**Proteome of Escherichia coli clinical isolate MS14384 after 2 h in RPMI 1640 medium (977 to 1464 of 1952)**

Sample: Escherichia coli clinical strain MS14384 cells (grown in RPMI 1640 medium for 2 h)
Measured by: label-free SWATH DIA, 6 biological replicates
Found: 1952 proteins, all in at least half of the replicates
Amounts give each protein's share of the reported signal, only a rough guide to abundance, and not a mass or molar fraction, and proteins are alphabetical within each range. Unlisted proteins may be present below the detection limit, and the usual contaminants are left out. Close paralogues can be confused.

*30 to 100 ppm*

allR
ampD
anmK
ansA
appC
argP
arnA
aroD
aroE
aroL
arsC
artJ
astA
basR
birA
bolA
btuB
btuR
cmoA
cmoB
cnoX
cnu
coaA
coaD
cohE
corC
cpdA
cpxA
cpxP
creA
csdA
cspA
cspB
csrA
cyaY
cyoB
cysH
cysJ
cysM
dadX
dapE
dcm
dedD
degS
dhaL
dhaM
dnaB
dnaX
dsbG
dsdA
edd
epd
eptC
era
evgA
fabR
fabY
fadA
fadD
fadH
fadI
fadJ
fadL
fdx
feoB
fetA
fhuA
fimA
fis
fldA
flu
fnr
folA
folE
folM
folP
fpr
fsaA
fsaB
ftsP
fucI
fucO
fumC
garL
gcvA
gcvR
glaH
glnD
glnE
glnG
gloA
gloB
gloC
gltL
gmhB
gntR
gpt
gsk
gstA
hcxB
helD
hemD
hexR
hisA
hisD
hisF
hisH
hmp
htpX
hyaD
hybD
hybO
hycB
hycG
ilvB
ilvG
iraP
iscA
iscU
ispB
ispD
ispF
kdgK
kdsC
ldcA
ldcC
letB
leuC
lexA
lhgD
lldD
lnt
loiP
lolD
lplA
lpp
lpxD
lpxM
lysC
malY
mdaB
mdoD
melA
menD
metB
metF
metL
metN
mglA
mlaF
mlc
mltB
mnmG
moaE
modE
mprA
mrcA
msbA
msrC
msrP
murB
murF
murG
murI
murQ
mutL
nadC
nadR
nagC
nagK
nagZ
nanA
nanE
nanQ
nanR
napB
narI
narJ
nemA
nfi
nfsB
nirD
nnr
nsrR
nudJ
nuoA
otnC
otsB
pcm
pcnB
pdxA
phoB
potA
potF
ppnP
pqiC
prfA
prmB
prpE
pssA
pstB
ptrB
ptsP
purK
purN
puuC
qorB
queC
queE
queF
radA
rbfA
rcsD
rcsF
recQ
rfbC
rhlE
ribF
rihC
rimM
rimO
rlmE
rlmG
rlmI
rlmL
rlmM
rlmN
rluE
rmf
rnc
rng
roxA
rpiR
rplW
rpoE
rpoN
rsgA
rsmA
rsmB
rsmE
rsmG
rsmI
rsuA
ruvB
sapA
sbcC
sdaB
selB
serB
sohB
speC
speE
srkA
sufE
tamA
tehB
tesA
tgt
thrB
tmk
traI
traT
trkA
trmD
trmJ
tsaC
tsaD
tsaE
ubiB
ubiF
ubiG
ubiH
ubiI
ung
uup
uvrD
uvrY
uxaB
waaF
wecC
wecE
wzzB
wzzE
xseB
xylA
xylB
xylF
yadG
yafV
yagU
yajG
ybaA
ybbA
ybdK
ybgS
ybiW
ybjI
ycaN
ycaO
ycaR
ycbB
ycbJ
ycbZ
yceD
ycfH
yciA
yciE
yciF
yciI
ydcH
yeaH
yeaO
yeaR
yecJ
yecM
yeiE
yeiG
yfaY
yfcD
yfcE
yfcF
yfcG
yfeY
yggN
yggS
yghJ
ygiB
ygiS
ygjR
yheO
yheS
yhfA
yhhW
yibF
yibL
yidR
yigB
yigL
yihX
yiiS
yjbQ
yjdC
yjeI
yjiA
yjjI
ykgF
ykgG
ymgD
yncE
ynfG
ynjB
yoaB
yohF
ypfJ
yqfB
yqgE
ytfB
ytfP
zapD
zntA
znuA

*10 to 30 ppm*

aegA
araA
argD
arnB
astB
bcsC
blc
ccdB
cheB
clsA
crfC
csdE
csiE
cusR
cydD
cysP
dapF
dnaG
dppD
dusA
entB
eutL
exuR
fadR
feaB
ftsN
ggt
glgX
gnsA
gpmB
hda
hscB
hslJ
hyaE
hycI
hypD
ispE
leuD
livJ
lptA
lpxB
lpxC
malE
malQ
malZ
menC
menF
mipA
mlaB
mukE
nanM
nlpE
nlpI
norV
nudL
ompF
pabB
panD
panE
panZ
pdxK
pheA
pitA
plsC
pxpB
queA
rbsK
rcnB
rdgC
recR
rlmH
rluB
rna
rnpA
rraB
rsd
sapF
secF
sixA
speD
speF
spoT
sufA
tabA
tap
tar
thiI
thiL
tolA
trmL
truB
tus
tyrA
ubiJ
ugpQ
waaA
waaC
wecB
xdhA
xdhB
yafC
ybaL
ybeM
ybhF
ybiV
ycgB
yciT
ydbH
yddH
ydhQ
yedF
yeiQ
yfcL
yffB
ygfM
yhdP
yihI
yjaG
yjdM
yjiL
yjjA
ymjC
ypfH
yqjE
yqjI
yqjK
zntB